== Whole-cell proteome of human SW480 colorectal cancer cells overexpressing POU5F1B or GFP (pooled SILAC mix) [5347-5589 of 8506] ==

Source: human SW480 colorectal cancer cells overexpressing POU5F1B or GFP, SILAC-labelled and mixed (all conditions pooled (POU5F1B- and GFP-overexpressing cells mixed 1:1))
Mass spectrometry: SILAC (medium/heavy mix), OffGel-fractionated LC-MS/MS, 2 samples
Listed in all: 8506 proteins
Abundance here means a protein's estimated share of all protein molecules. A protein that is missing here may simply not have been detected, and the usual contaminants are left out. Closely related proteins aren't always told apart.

PARP16: 7.9 ppm; MICALL1: 7.9 ppm; SPINDOC: 7.9 ppm; FOXK2: 7.8 ppm; SNUPN: 7.8 ppm; DHX32: 7.8 ppm; MSL1: 7.8 ppm; MYL9: 7.8 ppm; PRXL2A: 7.8 ppm; DNAL1: 7.8 ppm; C5orf24: 7.8 ppm; GGCX: 7.8 ppm; RNF14: 7.8 ppm; ARL8A: 7.8 ppm; HPS3: 7.8 ppm; ABCB1: 7.8 ppm; HAUS4: 7.8 ppm; GPAT3: 7.8 ppm; CMIP: 7.8 ppm; MON2: 7.7 ppm; ATE1: 7.7 ppm.
SLC4A2: 7.7 ppm; FAM120C: 7.7 ppm; PHF23: 7.7 ppm; ASCC1: 7.7 ppm; GOLT1B: 7.7 ppm; NMRK1: 7.7 ppm; RGPD5: 7.7 ppm; RPS6KA5: 7.7 ppm; RLBP1: 7.7 ppm; SAC3D1: 7.7 ppm; SNX24: 7.6 ppm; SLC11A2: 7.6 ppm; ZNF800: 7.6 ppm; FIRRM: 7.6 ppm; IFT81: 7.6 ppm; CENPC: 7.6 ppm; ATP5MF: 7.6 ppm; KLF16: 7.6 ppm; MIS18A: 7.6 ppm; KIAA0319L: 7.6 ppm; ZNF629: 7.6 ppm.
MADD: 7.6 ppm; MTRF1L: 7.6 ppm; C7orf25: 7.6 ppm; LDLR: 7.6 ppm; F1MVK1: 7.5 ppm; AGAP1: 7.5 ppm; GRB7: 7.5 ppm; MAPRE3: 7.5 ppm; TBC1D2B: 7.5 ppm; CYTH1: 7.5 ppm; STATH: 7.5 ppm; RAB29: 7.5 ppm; TMEM126B: 7.5 ppm; CCDC9B: 7.5 ppm; CDC37L1: 7.5 ppm; SERINC3: 7.5 ppm; GLS2: 7.5 ppm; TRMT10A: 7.5 ppm; ABHD17B: 7.5 ppm; TMUB2: 7.5 ppm; RFX1: 7.5 ppm.
RAB28: 7.5 ppm; COMTD1: 7.4 ppm; SUFU: 7.4 ppm; RSBN1: 7.4 ppm; UTRN: 7.4 ppm; ATP2B4: 7.4 ppm; PHLDA3: 7.4 ppm; EHBP1L1: 7.4 ppm; ING3: 7.4 ppm; GNG11: 7.4 ppm; BORCS8: 7.4 ppm; RAPGEF6: 7.4 ppm; TSC22D2: 7.4 ppm; ANKIB1: 7.4 ppm; SCNM1: 7.4 ppm; ARID3A: 7.4 ppm; KCNN4: 7.4 ppm; WDR73: 7.4 ppm; ECT2L: 7.4 ppm; MICAL1: 7.3 ppm; UBR2: 7.3 ppm.
PHKA1: 7.3 ppm; SNX10: 7.3 ppm; CTU2: 7.3 ppm; KBTBD2: 7.3 ppm; MMS22L: 7.3 ppm; PPTC7: 7.3 ppm; SELENBP1: 7.3 ppm; AGAP3: 7.3 ppm; DHRS13: 7.3 ppm; CAMSAP1: 7.3 ppm; SLAIN2: 7.3 ppm; ATP2C1: 7.3 ppm; WWP2: 7.3 ppm; CYB5R4: 7.3 ppm; SCO2: 7.2 ppm; ADGRG1: 7.2 ppm; FOS: 7.2 ppm; TAPBPL: 7.2 ppm; TGFBR1: 7.2 ppm; C1orf198: 7.2 ppm; CLTCL1: 7.2 ppm.
GLCE: 7.2 ppm; SMYD3: 7.2 ppm; MED12: 7.2 ppm; ABCB8: 7.2 ppm; SIRT6: 7.2 ppm; RBM47: 7.2 ppm; STX2: 7.2 ppm; AP3M2: 7.2 ppm; PEX19/DCAF8: 7.2 ppm; RAD1: 7.2 ppm; TLCD4: 7.2 ppm; ARHGAP23: 7.2 ppm; D2HGDH: 7.2 ppm; ZNF451: 7.1 ppm; SKA2: 7.1 ppm; TGOLN2: 7.1 ppm; RASSF7: 7.1 ppm; SUV39H2: 7.1 ppm; COQ3: 7.1 ppm; ARHGEF18: 7.1 ppm; ICAM2: 7.1 ppm.
PTK6: 7.1 ppm; BOLA1: 7.1 ppm; RBKS: 7.1 ppm; BBX: 7.1 ppm; ZNF511: 7 ppm; ALG12: 7 ppm; ESRP2: 7 ppm; SRSF4: 7 ppm; NKIRAS2: 7 ppm; UIMC1: 7 ppm; CEP170B: 7 ppm; EP300: 7 ppm; SULT2B1: 7 ppm; UNC119: 7 ppm; LAMB3: 7 ppm; HSCB: 7 ppm; TONSL: 7 ppm; POLR3E: 7 ppm; PTGR3: 6.9 ppm; SMG1: 6.9 ppm; RIPOR1: 6.9 ppm.
SOWAHC: 6.9 ppm; PMM1: 6.9 ppm; PHACTR4: 6.9 ppm; C19orf12: 6.9 ppm; MIGA2: 6.9 ppm; PLPP1: 6.9 ppm; NADK: 6.9 ppm; CFAP97: 6.9 ppm; SIN3B: 6.9 ppm; FYN: 6.9 ppm; CUTC: 6.9 ppm; DHRSX: 6.9 ppm; LYN: 6.9 ppm; SLC35A3: 6.9 ppm; CIB1: 6.9 ppm; LIMD1: 6.8 ppm; KCTD10: 6.8 ppm; PI4KA: 6.8 ppm; POC1A: 6.8 ppm; GMEB2: 6.8 ppm; TSC2: 6.8 ppm.
TFAP4: 6.8 ppm; CSNK1G3: 6.8 ppm; HELZ2: 6.8 ppm; ENO3: 6.8 ppm; SUSD2: 6.8 ppm; ZFYVE21: 6.8 ppm; AGMAT: 6.8 ppm; CTTNBP2NL: 6.8 ppm; DDX19B: 6.8 ppm; RBM45: 6.7 ppm; NR1H2/NR1H3: 6.7 ppm; ATG2B: 6.7 ppm; MDP1: 6.7 ppm; MCEE: 6.7 ppm; ADAM15: 6.7 ppm; FMNL3: 6.7 ppm; RBBP9: 6.7 ppm; CBR4: 6.7 ppm; UBE2J2: 6.7 ppm; GMPR: 6.7 ppm; HMGCR: 6.7 ppm.
ADAM9: 6.7 ppm; HTT: 6.7 ppm; NIPBL: 6.7 ppm; ZFP91: 6.7 ppm; ARMH4: 6.6 ppm, found in 1 of 2; CNNM4: 6.6 ppm; SMPD2: 6.6 ppm; IRS2: 6.6 ppm; SLC17A5: 6.6 ppm; FCGRT: 6.6 ppm; TEX2: 6.6 ppm; NHSL1: 6.6 ppm; MUC13: 6.6 ppm; PUS3: 6.6 ppm; PARD3: 6.6 ppm; HERC2: 6.6 ppm; GORAB: 6.6 ppm; FMNL2: 6.6 ppm; QKI: 6.6 ppm; CYB561: 6.6 ppm; GSTCD: 6.6 ppm.
ERBB2: 6.6 ppm; ENTPD6: 6.5 ppm; TBC1D10A: 6.5 ppm; EPS8L1: 6.5 ppm; ITSN1: 6.5 ppm; TDP1: 6.5 ppm; CENPQ: 6.5 ppm; ITGA5: 6.5 ppm; PCBP4: 6.5 ppm; CUL7: 6.5 ppm; CHST13: 6.5 ppm; C1orf52: 6.5 ppm; FCHO2: 6.5 ppm; EIF4ENIF1: 6.5 ppm; MYO9B: 6.5 ppm; DGKE: 6.5 ppm; SORL1: 6.5 ppm; CDC42EP2: 6.5 ppm; PNPLA6: 6.4 ppm; LIME1: 6.4 ppm; TBC1D17: 6.4 ppm.
ANKRD40: 6.4 ppm; MAN2B2: 6.4 ppm; RAB33B: 6.4 ppm; MSANTD2: 6.4 ppm; JADE3: 6.4 ppm; ZNF430: 6.4 ppm; ZBTB11: 6.4 ppm; HIRIP3: 6.4 ppm; FHIP2A: 6.4 ppm; CAMSAP2: 6.4 ppm; RALGPS2: 6.4 ppm; LONP2: 6.4 ppm.